ADS3 – Palmitoyl-monogalactosyldiacylglycerol delta-7 desaturase, chloroplastic, Arabidopsis thaliana

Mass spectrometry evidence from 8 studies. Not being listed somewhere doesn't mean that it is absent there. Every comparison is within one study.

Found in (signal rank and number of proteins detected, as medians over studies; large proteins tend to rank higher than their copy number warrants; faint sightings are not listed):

  seedling; #2900 of 6100 (2 studies, 2300 to 3500)

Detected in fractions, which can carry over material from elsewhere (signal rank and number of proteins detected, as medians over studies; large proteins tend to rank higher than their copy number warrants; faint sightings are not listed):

  chloroplasts; #790 of 3700 (1 study)

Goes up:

  whole seedlings of Arabidopsis thaliana Col-0 grown 3 days in the dark; 24 h white light vs 0 h (etiolated): 29× (n=3)
  whole seedlings of Arabidopsis thaliana Col-0 grown 3 days in the dark; 48 h white light vs 0 h (etiolated): 25× (n=3)
  whole seedlings of Arabidopsis thaliana Col-0 grown 3 days in the dark; 72 h white light vs 0 h (etiolated): 12× (n=3)
  whole seedlings of Arabidopsis thaliana Col-0 grown 3 days in the dark; 96 h white light vs 0 h (etiolated): 26× (n=3)
  shoots of Arabidopsis thaliana seedlings; 48 h phosphate resupply vs continued phosphate starvation: 9.9× (n=4)

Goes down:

  leaves of 28-day-old Arabidopsis thaliana plants; pNHP1 line vs wild type: 1.7× (n=3)
  leaves of 28-day-old Arabidopsis thaliana plants; pNHP2 line vs wild type: 2.5× (n=3)
  15-day-old Arabidopsis thaliana Col-0 seedlings grown on MS agar with 1% sucrose; cycloheximide (24 h) vs no cycloheximide (24 h), wild type: quantified only in WT 24 h (n=5)

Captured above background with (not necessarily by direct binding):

  click-enriched newly synthesized proteins from Arabidopsis thaliana seedlings; AHA-labelled click enrichment vs no-AHA control: 5.8× (n=4)